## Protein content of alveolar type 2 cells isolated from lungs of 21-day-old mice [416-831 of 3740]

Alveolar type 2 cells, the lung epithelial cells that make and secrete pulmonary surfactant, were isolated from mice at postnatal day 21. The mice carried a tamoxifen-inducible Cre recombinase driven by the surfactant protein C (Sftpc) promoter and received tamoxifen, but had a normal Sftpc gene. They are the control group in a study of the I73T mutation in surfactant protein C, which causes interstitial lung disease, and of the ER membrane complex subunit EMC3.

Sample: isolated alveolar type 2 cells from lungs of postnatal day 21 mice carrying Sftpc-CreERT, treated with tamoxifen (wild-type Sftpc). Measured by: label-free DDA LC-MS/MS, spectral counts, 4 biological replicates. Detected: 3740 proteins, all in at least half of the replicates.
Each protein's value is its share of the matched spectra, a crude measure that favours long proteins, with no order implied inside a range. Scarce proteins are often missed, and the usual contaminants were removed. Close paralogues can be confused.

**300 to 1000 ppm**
Gene,Accession,Description
Aars1,Q8BGQ7,"Alanine--tRNA ligase, cytoplasmic"
Abhd14b,Q8VCR7,Putative protein-lysine deacylase ABHD14B
Acaa1a,Q921H8,"3-ketoacyl-CoA thiolase A, peroxisomal"
Acad8,Q9D7B6,"Isobutyryl-CoA dehydrogenase, mitochondrial"
Acad9,Q8JZN5,"Complex I assembly factor ACAD9, mitochondrial"
Acads,Q07417,"Short-chain specific acyl-CoA dehydrogenase, mitochondrial"
Acat2,Q8CAY6,"Acetyl-CoA acetyltransferase, cytosolic"
Acin1,Q9JIX8,Apoptotic chromatin condensation inducer in the nucleus
Acot7,Q91V12,Cytosolic acyl coenzyme A thioester hydrolase
Acot9,Q9R0X4,"Acyl-coenzyme A thioesterase 9, mitochondrial"
Acsl4,Q9QUJ7,Long-chain-fatty-acid--CoA ligase 4
Adh5,P28474,Alcohol dehydrogenase class-3
Adk,P55264,Adenosine kinase
Adsl,P54822,Adenylosuccinate lyase
Afdn,Q9QZQ1,Afadin
Ahcyl2,Q68FL4,Putative adenosylhomocysteinase 3
Ahsa1,Q8BK64,Activator of 90 kDa heat shock protein ATPase homolog 1
Aifm1,Q9Z0X1,"Apoptosis-inducing factor 1, mitochondrial"
Akap12,Q9WTQ5,A-kinase anchor protein 12
Akr1c14,Q91WT7,3-alpha-hydroxysteroid dehydrogenase type 1
Alad,P10518,Delta-aminolevulinic acid dehydratase
Aldh1l1,Q8R0Y6,Cytosolic 10-formyltetrahydrofolate dehydrogenase
Aldh3a1,P47739,"Aldehyde dehydrogenase, dimeric NADP-preferring"
Aldh3a2,P47740,Aldehyde dehydrogenase family 3 member A2
Aldh7a1,Q9DBF1,Alpha-aminoadipic semialdehyde dehydrogenase
Anpep,P97449,Aminopeptidase N
Anxa11,P97384,Annexin A11
Ap1g1,P22892,AP-1 complex subunit gamma-1
Ap2b1,Q9DBG3,AP-2 complex subunit beta
Ap2m1,P84091,AP-2 complex subunit mu
Apmap,Q9D7N9,Adipocyte plasma membrane-associated protein
Apool,Q78IK4,MICOS complex subunit Mic27
Arf1,P84078,ADP-ribosylation factor 1
Arfgef2,A2A5R2,Brefeldin A-inhibited guanine nucleotide-exchange protein 2
ARHGAP1,A0A2X0SSA9,ARHGAP1
Arhgdia,Q99PT1,Rho GDP-dissociation inhibitor 1
Arpc1b,Q9WV32,Actin-related protein 2/3 complex subunit 1B
Arpc2,Q9CVB6,Actin-related protein 2/3 complex subunit 2
Asph,Q8BSY0,Aspartyl/asparaginyl beta-hydroxylase
Atic,Q9CWJ9,Bifunctional purine biosynthesis protein ATIC
Atp11a,P98197,Phospholipid-transporting ATPase IH
Atp1b1,P14094,Sodium/potassium-transporting ATPase subunit beta-1
Atp2a3,Q64518,Sarcoplasmic/endoplasmic reticulum calcium ATPase 3
Atp2b1,G5E829,Plasma membrane calcium-transporting ATPase 1
Atp5pb,Q9CQQ7,"ATP synthase peripheral stalk subunit b, mitochondrial"
Atp5pd,Q9DCX2,"ATP synthase peripheral stalk subunit d, mitochondrial"
Atp6v1b2,P62814,"V-type proton ATPase subunit B, brain isoform"
Bcap31,Q61335,B-cell receptor-associated protein 31
Bphl,Q8R164,Serine hydrolase BPHL
Bpifb1,Q61114,BPI fold-containing family B member 1
Bpnt1,Q9Z0S1,"3'(2'),5'-bisphosphate nucleotidase 1"
Bub3,Q9WVA3,Mitotic checkpoint protein BUB3
C3,P01027,Complement C3
Calm1,P0DP26,Calmodulin-1
Calu,O35887,Calumenin
Capn1,O35350,Calpain-1 catalytic subunit
Capzb,P47757,F-actin-capping protein subunit beta
Cbr3,Q8K354,Carbonyl reductase [NADPH] 3
Ccar1,Q8CH18,Cell division cycle and apoptosis regulator protein 1
Ccar2,Q8VDP4,Cell cycle and apoptosis regulator protein 2
Ccdc170,D3YXL0,Coiled-coil domain containing 170
Chchd3,Q9CRB9,MICOS complex subunit Mic19
Chil3,O35744,Chitinase-like protein 3
Ckb,Q04447,Creatine kinase B-type
Ckmt1,P30275,"Creatine kinase U-type, mitochondrial"
Clic1,Q9Z1Q5,Chloride intracellular channel protein 1
Clic4,Q9QYB1,Chloride intracellular channel protein 4
Clip1,Q922J3,CAP-Gly domain-containing linker protein 1
Cndp2,Q9D1A2,Cytosolic non-specific dipeptidase
Cnn1,Q08091,Calponin-1
Cnn2,Q08093,Calponin-2
Cops4,O88544,COP9 signalosome complex subunit 4
Cox4i1,P19783,"Cytochrome c oxidase subunit 4 isoform 1, mitochondrial"
Cox5b,P19536,"Cytochrome c oxidase subunit 5B, mitochondrial"
Cox6b1,P56391,Cytochrome c oxidase subunit 6B1
Cp,Q61147,Ceruloplasmin
Cpne3,Q8BT60,Copine-3
Cpt1a,P97742,"Carnitine O-palmitoyltransferase 1, liver isoform"
Cpt2,P52825,"Carnitine O-palmitoyltransferase 2, mitochondrial"
Crat,P47934,Carnitine O-acetyltransferase
Crip2,Q9DCT8,Cysteine-rich protein 2
Csrp1,P97315,Cysteine and glycine-rich protein 1
Cstb,Q62426,Cystatin-B
Ctbp1,O88712,C-terminal-binding protein 1
Ctps1,P70698,CTP synthase 1
Cyb5r3,Q9DCN2,NADH-cytochrome b5 reductase 3
Cycs,P62897,"Cytochrome c, somatic"
Cyfip1,Q7TMB8,Cytoplasmic FMR1-interacting protein 1
Cyp2b10,P12791,Cytochrome P450 2B10
Dbi,P31786,Acyl-CoA-binding protein
Dbnl,Q62418,Drebrin-like protein
Dbt,P53395,"Lipoamide acyltransferase component of branched-chain alpha-keto acid dehydrogenase complex, mitochondrial"
Dctn2,Q99KJ8,Dynactin subunit 2
Dcxr,Q91X52,L-xylulose reductase
Ddost,O54734,Dolichyl-diphosphooligosaccharide--protein glycosyltransferase 48 kDa subunit
Ddx21,Q9JIK5,Nucleolar RNA helicase 2
Dek,Q7TNV0,Protein DEK
Des,P31001,Desmin
Dld,O08749,"Dihydrolipoyl dehydrogenase, mitochondrial"
Dlst,Q9D2G2,"Dihydrolipoyllysine-residue succinyltransferase component of 2-oxoglutarate dehydrogenase complex, mitochondrial"
Dnajc3,Q91YW3,DnaJ homolog subfamily C member 3
Dnm1l,Q8K1M6,Dynamin-1-like protein
Dnm2,P39054,Dynamin-2
Dnpep,Q9Z2W0,Aspartyl aminopeptidase
Dpp3,Q99KK7,Dipeptidyl peptidase 3
Dpp4,P28843,Dipeptidyl peptidase 4
Dstn,Q9R0P5,Destrin
Ech1,O35459,"Delta(3,5)-Delta(2,4)-dienoyl-CoA isomerase, mitochondrial"
Echs1,Q8BH95,"Enoyl-CoA hydratase, mitochondrial"
Eci1,P42125,"Enoyl-CoA delta isomerase 1, mitochondrial"
Eea1,Q8BL66,Early endosome antigen 1
Ehd1,Q9WVK4,EH domain-containing protein 1
Ehd4,Q9EQP2,EH domain-containing protein 4
Eif2a,Q8BJW6,Eukaryotic translation initiation factor 2A
Eif2s1,Q6ZWX6,Eukaryotic translation initiation factor 2 subunit 1
Eif2s3x,Q9Z0N1,"Eukaryotic translation initiation factor 2 subunit 3, X-linked"
Eif3e,P60229,Eukaryotic translation initiation factor 3 subunit E
Eif3f,Q9DCH4,Eukaryotic translation initiation factor 3 subunit F
Eif3l,Q8QZY1,Eukaryotic translation initiation factor 3 subunit L
Eif4h,Q9WUK2,Eukaryotic translation initiation factor 4H
Eif5a,P63242,Eukaryotic translation initiation factor 5A-1
Elapor1,A2AFS3,Endosome/lysosome-associated apoptosis and autophagy regulator 1
Elavl1,P70372,ELAV-like protein 1
Enpep,P16406,Glutamyl aminopeptidase
Erap1,Q9EQH2,Endoplasmic reticulum aminopeptidase 1
Esyt1,Q3U7R1,Extended synaptotagmin-1
FAM120A,Q6A0A9,Constitutive coactivator of PPAR-gamma-like protein 1
Farsb,Q9WUA2,Phenylalanine--tRNA ligase beta subunit
Fbl,P35550,rRNA 2'-O-methyltransferase fibrillarin
Fcgbp,E9Q0B5,Mucin-2
Fh,P97807,"Fumarate hydratase, mitochondrial"
Flii,Q9JJ28,Protein flightless-1 homolog
Fmo3,P97501,Flavin-containing monooxygenase 3
Fubp1,Q91WJ8,Far upstream element-binding protein 1
Fus,P56959,RNA-binding protein FUS
Gart,Q64737,Trifunctional purine biosynthetic protein adenosine-3
Gcn1,E9PVA8,Stalled ribosome sensor GCN1
Gdi1,P50396,Rab GDP dissociation inhibitor alpha
Gfpt1,P47856,Glutamine--fructose-6-phosphate aminotransferase [isomerizing] 1
Glo1,Q9CPU0,Lactoylglutathione lyase
Glul,P15105,Glutamine synthetase
Gmps,Q3THK7,GMP synthase [glutamine-hydrolyzing]
Gnai3,Q9DC51,Guanine nucleotide-binding protein G(i) subunit alpha-3
Gnb2,P62880,Guanine nucleotide-binding protein G(I)/G(S)/G(T) subunit beta-2
Got1,P05201,"Aspartate aminotransferase, cytoplasmic"
Gpd1,P13707,"Glycerol-3-phosphate dehydrogenase [NAD(+)], cytoplasmic"
Gpd1l,Q3ULJ0,Glycerol-3-phosphate dehydrogenase 1-like protein
Gpd2,Q64521,"Glycerol-3-phosphate dehydrogenase, mitochondrial"
Gpt,Q8QZR5,Alanine aminotransferase 1
Gpx4,O70325,Phospholipid hydroperoxide glutathione peroxidase GPX4
Gsr,P47791,"Glutathione reductase, mitochondrial"
Gss,P51855,Glutathione synthetase
Gstk1,Q9DCM2,Glutathione S-transferase kappa 1
Gstt1,Q64471,Glutathione S-transferase theta-1
Gstt3,Q99L20,Glutathione S-transferase theta-3
Gtf2i,Q9ESZ8,General transcription factor II-I
H1-1,P43275,Histone H1.1
H1-4,P43274,Histone H1.4
H6pd,Q8CFX1,GDH/6PGL endoplasmic bifunctional protein
Hars1,Q61035,"Histidine--tRNA ligase, cytoplasmic"
Hbb-bs,A8DUK4,Beta-globin
Hdgf,P51859,Hepatoma-derived growth factor
Hibch,Q8QZS1,"3-hydroxyisobutyryl-CoA hydrolase, mitochondrial"
Hip1r,Q9JKY5,Huntingtin-interacting protein 1-related protein
Hnrnpa0,Q9CX86,Heterogeneous nuclear ribonucleoprotein A0
Hnrnpa1,P49312,Heterogeneous nuclear ribonucleoprotein A1
Hnrnpab,Q99020,Heterogeneous nuclear ribonucleoprotein A/B
Hnrnpd,Q60668,Heterogeneous nuclear ribonucleoprotein D0
Hnrnpf,Q9Z2X1,Heterogeneous nuclear ribonucleoprotein F
Hnrnpll,Q921F4,Heterogeneous nuclear ribonucleoprotein L-like
Hnrnpul1,Q8VDM6,Heterogeneous nuclear ribonucleoprotein U-like protein 1
Hp,Q61646,Haptoglobin
Hsd17b10,O08756,3-hydroxyacyl-CoA dehydrogenase type-2
Hspa1a,Q61696,Heat shock 70 kDa protein 1A
Hspe1,Q64433,"10 kDa heat shock protein, mitochondrial"
Huwe1,Q7TMY8,E3 ubiquitin-protein ligase HUWE1
Iars1,Q8BU30,"Isoleucine--tRNA ligase, cytoplasmic"
Iars2,Q8BIJ6,"Isoleucine--tRNA ligase, mitochondrial"
Icam1,P13597,Intercellular adhesion molecule 1
Ide,Q9JHR7,Insulin-degrading enzyme
Ift172,Q6VH22,Intraflagellar transport protein 172 homolog
Ift74,Q8BKE9,Intraflagellar transport protein 74 homolog
Ilf3,Q9Z1X4,Interleukin enhancer-binding factor 3
Ilk,O55222,Scaffold protein ILK
Ipo5,Q8BKC5,Importin-5
Ivd,Q9JHI5,"Isovaleryl-CoA dehydrogenase, mitochondrial"
Kars1,Q99MN1,Lysine--tRNA ligase
Kif13b,A0A286YCV9,Kinesin family member 13B
Kpnb1,P70168,Importin subunit beta-1
Ktn1,Q61595,Kinectin
Lama5,Q61001,Laminin subunit alpha-5
Lamc1,P02468,Laminin subunit gamma-1
Lars1,Q8BMJ2,"Leucine--tRNA ligase, cytoplasmic"
Letm1,Q9Z2I0,Mitochondrial proton/calcium exchanger protein
Lima1,Q9ERG0,LIM domain and actin-binding protein 1
Limch1,Q3UH68,LIM and calponin homology domains-containing protein 1
Lman1,Q9D0F3,Protein ERGIC-53
Lonp1,Q8CGK3,"Lon protease homolog, mitochondrial"
Lpcat1,Q3TFD2,Lysophosphatidylcholine acyltransferase 1
Lpp,Q8BFW7,Lipoma-preferred partner homolog
Lrpap1,P55302,Alpha-2-macroglobulin receptor-associated protein
Lrrfip1,Q3UZ39,Leucine-rich repeat flightless-interacting protein 1
Luc7l2,Q7TNC4,Putative RNA-binding protein Luc7-like 2
Lyz2,P08905,Lysozyme C-2
Manf,Q9CXI5,Mesencephalic astrocyte-derived neurotrophic factor
Maoa,Q64133,Amine oxidase [flavin-containing] A
Map1b,P14873,Microtubule-associated protein 1B
Mapk3,Q63844,Mitogen-activated protein kinase 3
Mapre1,Q61166,Microtubule-associated protein RP/EB family member 1
Mccc2,Q3ULD5,"Methylcrotonoyl-CoA carboxylase beta chain, mitochondrial"
Mdh1,P14152,"Malate dehydrogenase, cytoplasmic"
Mlec,Q6ZQI3,Malectin
Mmut,P16332,"Methylmalonyl-CoA mutase, mitochondrial"
Mta2,Q9R190,Metastasis-associated protein MTA2
Mtarc2,Q922Q1,Mitochondrial amidoxime reducing component 2
Mtch1,Q791T5,Mitochondrial carrier homolog 1
Mtdh,Q80WJ7,Protein LYRIC
Myo18a,Q9JMH9,Unconventional myosin-XVIIIa
Myo5b,P21271,Unconventional myosin-Vb
Myo6,Q64331,Unconventional myosin-VI
Nampt,Q99KQ4,Nicotinamide phosphoribosyltransferase
Napa,Q9DB05,Alpha-soluble NSF attachment protein
Naxd,Q9CZ42,ATP-dependent (S)-NAD(P)H-hydrate dehydratase
Nceh1,Q8BLF1,Neutral cholesterol ester hydrolase 1
Ndufv1,Q91YT0,"NADH dehydrogenase [ubiquinone] flavoprotein 1, mitochondrial"
Nebl,Q9DC07,LIM zinc-binding domain-containing Nebulette
Niban1,Q3UW53,Protein Niban 1
Nme1,P15532,Nucleoside diphosphate kinase A
Nomo1,Q6GQT9,BOS complex subunit NOMO1
Nop56,Q9D6Z1,Nucleolar protein 56
Npc2,Q9Z0J0,NPC intracellular cholesterol transporter 2
Npepps,Q11011,Puromycin-sensitive aminopeptidase
Npm1,Q61937,Nucleophosmin
Nsf,P46460,Vesicle-fusing ATPase
Nsfl1c,Q9CZ44,NSFL1 cofactor p47
Nucb1,Q02819,Nucleobindin-1
Nucb2,P81117,Nucleobindin-2
Nudc,O35685,Nuclear migration protein nudC
Odf2,A3KGV1,Outer dense fiber protein 2
Opa1,P58281,"Dynamin-like GTPase OPA1, mitochondrial"
Pa2g4,P50580,Proliferation-associated protein 2G4
Pacsin2,Q9WVE8,Protein kinase C and casein kinase substrate in neurons protein 2
Paics,Q9DCL9,Bifunctional phosphoribosylaminoimidazole carboxylase/phosphoribosylaminoimidazole succinocarboxamide synthetase
Park7,Q99LX0,Parkinson disease protein 7 homolog
Parva,Q9EPC1,Alpha-parvin
Pccb,Q99MN9,"Propionyl-CoA carboxylase beta chain, mitochondrial"
Pck2,Q8BH04,"Phosphoenolpyruvate carboxykinase [GTP], mitochondrial"
Pcm1,Q9R0L6,Pericentriolar material 1 protein
Pcyt1a,P49586,Choline-phosphate cytidylyltransferase A
Pdlim1,O70400,PDZ and LIM domain protein 1
Pdlim5,Q8CI51,PDZ and LIM domain protein 5
Pds5b,Q4VA53,Sister chromatid cohesion protein PDS5 homolog B
Pdxdc1,Q99K01,Pyridoxal-dependent decarboxylase domain-containing protein 1
Pebp1,P70296,Phosphatidylethanolamine-binding protein 1
Pfkl,P12382,"ATP-dependent 6-phosphofructokinase, liver type"
Pgam1,Q9DBJ1,Phosphoglycerate mutase 1
Pgls,Q9CQ60,6-phosphogluconolactonase
Pgm2,Q7TSV4,Phosphopentomutase
Pgm3,Q9CYR6,Phosphoacetylglucosamine mutase
Pgrmc1,O55022,Membrane-associated progesterone receptor component 1
Pitrm1,Q8K411,"Presequence protease, mitochondrial"
Plin3,Q9DBG5,Perilipin-3
Plxnb2,B2RXS4,Plexin-B2
Pmpca,Q9DC61,Mitochondrial-processing peptidase subunit alpha
Pnp,P23492,Purine nucleoside phosphorylase
Polr2b,Q8CFI7,DNA-directed RNA polymerase II subunit RPB2
Ppic,P30412,Peptidyl-prolyl cis-trans isomerase C
Ppp1cb,P62141,Serine/threonine-protein phosphatase PP1-beta catalytic subunit
Prdx5,P99029,"Peroxiredoxin-5, mitochondrial"
Prpf19,Q99KP6,Pre-mRNA-processing factor 19
Prpf6,Q91YR7,Pre-mRNA-processing factor 6
Prps2,Q9CS42,Ribose-phosphate pyrophosphokinase 2
Psma2,P49722,Proteasome subunit alpha type-2
Psma6,Q9QUM9,Proteasome subunit alpha type-6
Psma7,Q9Z2U0,Proteasome subunit alpha type-7
Psmc1,P62192,26S proteasome regulatory subunit 4
Psmc4,P54775,26S proteasome regulatory subunit 6B
Psmc5,P62196,26S proteasome regulatory subunit 8
Psmc6,P62334,26S proteasome regulatory subunit 10B
Psmd11,Q8BG32,26S proteasome non-ATPase regulatory subunit 11
Psmd13,Q9WVJ2,26S proteasome non-ATPase regulatory subunit 13
Psmd6,Q99JI4,26S proteasome non-ATPase regulatory subunit 6
Psme1,P97371,Proteasome activator complex subunit 1
Psme2,P97372,Proteasome activator complex subunit 2
Ptgr1,Q91YR9,Prostaglandin reductase 1
Ptgs1,P22437,Prostaglandin G/H synthase 1
Ptma,P26350,Prothymosin alpha
Puf60,Q3UEB3,Poly(U)-binding-splicing factor PUF60
Pycr2,Q922Q4,Pyrroline-5-carboxylate reductase 2
Qars1,Q8BML9,Glutamine--tRNA ligase
Rab11b,P46638,Ras-related protein Rab-11B
Rab14,Q91V41,Ras-related protein Rab-14
Rab2a,P53994,Ras-related protein Rab-2A
Rac1,P63001,Ras-related C3 botulinum toxin substrate 1
Raly,Q64012,RNA-binding protein Raly
Ran,P62827,GTP-binding nuclear protein Ran
Rbbp7,Q60973,Histone-binding protein RBBP7
Rbm14,Q8C2Q3,RNA-binding protein 14
Rbmxl1,Q91VM5,"RNA binding motif protein, X-linked-like-1"
Rcc2,Q8BK67,Protein RCC2
Rdx,P26043,Radixin
Rigi,Q6Q899,Antiviral innate immune response receptor RIG-I
Rmdn2,Q8BSE0,Regulator of microtubule dynamics protein 2
Rock1,P70335,Rho-associated protein kinase 1
Rpl10,Q6ZWV3,Large ribosomal subunit protein uL16
Rpl10a,P53026,Large ribosomal subunit protein uL1
Rpl11,Q9CXW4,Large ribosomal subunit protein uL5
Rpl13a,P19253,Large ribosomal subunit protein uL13
Rpl14-ps1,Q569Z0,Large ribosomal subunit protein eL14
Rpl17,Q9CPR4,Large ribosomal subunit protein uL22
Rpl18a,P62717,Large ribosomal subunit protein eL20
Rpl19,P84099,Large ribosomal subunit protein eL19
Rpl24,Q8BP67,Large ribosomal subunit protein eL24
Rpl26,P61255,Large ribosomal subunit protein uL24
Rpl27,P61358,Large ribosomal subunit protein eL27
Rpl28,P41105,Large ribosomal subunit protein eL28
Rpl32,P62911,Large ribosomal subunit protein eL32
Rpn2,Q9DBG6,Dolichyl-diphosphooligosaccharide--protein glycosyltransferase subunit 2
Rps11,P62281,Small ribosomal subunit protein uS17
Rps12,P63323,Small ribosomal subunit protein eS12
Rps13,P62301,Small ribosomal subunit protein uS15
Rps14,P62264,Small ribosomal subunit protein uS11
Rps15a,P62245,Small ribosomal subunit protein uS8
Rps18,P62270,Small ribosomal subunit protein uS13
Rps19,Q9CZX8,Small ribosomal subunit protein eS19
Rps5,P97461,Small ribosomal subunit protein uS7
Rps6,P62754,Small ribosomal subunit protein eS6
Rps6ka3,P18654,Ribosomal protein S6 kinase alpha-3
Rps7,P62082,Small ribosomal subunit protein eS7
Rps8,P62242,Small ribosomal subunit protein eS8
Rpsa,P14206,Small ribosomal subunit protein uS2
RTRAF,Q9CQE8,"RNA transcription, translation and transport factor protein"
Ruvbl1,P60122,RuvB-like 1
Sae1,Q9R1T2,SUMO-activating enzyme subunit 1
Safb,D3YXK2,Scaffold attachment factor B1
Samhd1,Q60710,Deoxynucleoside triphosphate triphosphohydrolase SAMHD1
Samm50,Q8BGH2,Sorting and assembly machinery component 50 homolog
Sars1,P26638,"Serine--tRNA ligase, cytoplasmic"
Sart3,Q9JLI8,"Spliceosome associated factor 3, U4/U6 recycling protein"
Sec14l4,Q8R0F9,SEC14-like protein 4
Septin7,O55131,Septin-7
Septin9,Q80UG5,Septin-9
Serpinb6,Q60854,Serpin B6
Serpinb6b,O08804,NK13
Serpinb9,O08797,Leukocyte elastase inhibitor
Sf3a3,Q9D554,Splicing factor 3A subunit 3
Sftpb,P50405,Pulmonary surfactant-associated protein B
Sfxn3,Q91V61,Sideroflexin-3
Shmt1,P50431,"Serine hydroxymethyltransferase, cytosolic"
Shmt2,Q9CZN7,"Serine hydroxymethyltransferase, mitochondrial"
Slc25a10,Q9QZD8,Mitochondrial dicarboxylate carrier
Slc25a13,Q9QXX4,"Electrogenic aspartate/glutamate antiporter SLC25A13, mitochondrial"
Slc25a20,Q9Z2Z6,Mitochondrial carnitine/acylcarnitine carrier protein
Smarca4,Q3TKT4,SWI/SNF-related matrix-associated actin-dependent regulator of chromatin subfamily A member 4
Smarcc2,Q6PDG5,SWI/SNF complex subunit SMARCC2
Snrnp70,Q62376,U1 small nuclear ribonucleoprotein 70 kDa
Sntb1,Q99L88,Beta-1-syntrophin
Sntb2,Q61235,Beta-2-syntrophin
Snw1,Q9CSN1,SNW domain-containing protein 1
Snx2,Q9CWK8,Sorting nexin-2
Snx6,Q6P8X1,Sorting nexin-6
Sord,Q64442,Sorbitol dehydrogenase
Spata18,Q0P557,Mitochondria-eating protein
Spr,Q64105,Sepiapterin reductase
Sqor,Q9R112,"Sulfide:quinone oxidoreductase, mitochondrial"
Sri,Q6P069,Sorcin
Srp72,F8VQC1,Signal recognition particle subunit SRP72
Srprb,P47758,Signal recognition particle receptor subunit beta
Srrm2,Q8BTI8,Serine/arginine repetitive matrix protein 2
Ssb,P32067,Lupus La protein homolog
Stat3,P42227,Signal transducer and activator of transcription 3
Stim1,P70302,Stromal interaction molecule 1
Strap,Q9Z1Z2,Serine-threonine kinase receptor-associated protein
Stt3b,Q3TDQ1,Dolichyl-diphosphooligosaccharide--protein glycosyltransferase subunit STT3B
Sucla2,Q9Z2I9,"Succinate--CoA ligase [ADP-forming] subunit beta, mitochondrial"
Suclg1,Q9WUM5,"Succinate--CoA ligase [ADP/GDP-forming] subunit alpha, mitochondrial"
Sun2,Q8BJS4,SUN domain-containing protein 2
Supt16,G3X956,FACT complex subunit
Supt5h,O55201,Transcription elongation factor SPT5
Syncrip,Q7TMK9,Heterogeneous nuclear ribonucleoprotein Q
Tardbp,Q921F2,TAR DNA-binding protein 43
Tbl2,Q9R099,Transducin beta-like protein 2
Tf,Q921I1,Serotransferrin
Tfrc,Q62351,Transferrin receptor protein 1
Thop1,Q8C1A5,Thimet oligopeptidase
Thrap3,Q569Z6,Thyroid hormone receptor-associated protein 3
Tln2,Q71LX4,Talin-2
Tmem43,Q9DBS1,Transmembrane protein 43
Tmod3,Q9JHJ0,Tropomodulin-3
Tnks1bp1,P58871,182 kDa tankyrase-1-binding protein
Tomm70,Q9CZW5,Mitochondrial import receptor subunit TOM70
Tpt1,P63028,Translationally-controlled tumor protein
Trap1,Q9CQN1,"Heat shock protein 75 kDa, mitochondrial"
Tsga10,Q6NY15,Testis-specific gene 10 protein
Ttc38,A3KMP2,Tetratricopeptide repeat protein 38
Txn,P10639,Thioredoxin
Txndc5,Q91W90,Thioredoxin domain-containing protein 5
Txnrd1,Q9JMH6,"Thioredoxin reductase 1, cytoplasmic"
Uba2,Q9Z1F9,SUMO-activating enzyme subunit 2
Ugt1a6,Q64435,UDP-glucuronosyltransferase 1A6
Upf1,Q9EPU0,Regulator of nonsense transcripts 1
Uso1,Q9Z1Z0,General vesicular transport factor p115
Usp47,Q8BY87,Ubiquitin carboxyl-terminal hydrolase 47
Usp5,P56399,Ubiquitin carboxyl-terminal hydrolase 5
Usp9x,P70398,Ubiquitin carboxyl-terminal hydrolase 9X
Vdac3,Q60931,Non-selective voltage-gated ion channel VDAC3
Vps35,Q9EQH3,Vacuolar protein sorting-associated protein 35
Vwa5a,Q99KC8,von Willebrand factor A domain-containing protein 5A
Wars1,P32921,"Tryptophan--tRNA ligase, cytoplasmic"
Xdh,Q00519,Xanthine dehydrogenase/oxidase
Xpo1,Q6P5F9,Exportin-1
Yars1,Q91WQ3,"Tyrosine--tRNA ligase, cytoplasmic"
Ybx1,P62960,Y-box-binding protein 1
Ywhag,P61982,14-3-3 protein gamma
Ywhah,P68510,14-3-3 protein eta
Zyx,Q62523,Zyxin